**PP_0769 (Sensor histidine kinase) in Pseudomonas putida [Q88PS9]**

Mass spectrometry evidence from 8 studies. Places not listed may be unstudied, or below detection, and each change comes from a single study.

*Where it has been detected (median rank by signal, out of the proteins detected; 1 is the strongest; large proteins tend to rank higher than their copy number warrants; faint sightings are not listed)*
- cultured cells | no. 1100 of 2000 (7 studies, 1000 to 1700)

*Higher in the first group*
- 50 uM PQQ vs DMSO, start-phase culture, in Pseudomonas putida KT2440 cells: 1.6-fold (n=4)

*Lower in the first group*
- fleQ deletion vs parent strain, in engineered Pseudomonas putida KT2440 strain 2162 cells: quantified only in parent 2162 (n=4)
- isoprenol vs no isoprenol, in Pseudomonas putida KT2440 strain HGL0496 cultured in M9 glucose medium: 2.2-fold (n=3)
- isoprenol vs no isoprenol, in Pseudomonas putida KT2440 strain HGL0500 cultured in M9 glucose medium: 2.4-fold (n=3)
- isoprenol vs no isoprenol, in Pseudomonas putida KT2440 strain HGL0638 cultured in M9 glucose medium: 2.9-fold (n=3)
- evolved strain LSM1 vs parental strain JE3692, both in glucose minimal medium, in cells of engineered Pseudomonas putida KT2440 strains: quantified only in Parental glucose (n=4)
- evolved strain LSM1 vs parental strain JE3692, both in high sugar mixture medium, in cells of engineered Pseudomonas putida KT2440 strains: quantified only in Parental sugar mix (n=4)

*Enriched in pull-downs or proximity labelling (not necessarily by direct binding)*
- PQQ2 probe vs native PQQ, in Pseudomonas putida KT2440 cells labeled in situ and enriched on streptavidin: 2.4-fold (n=4)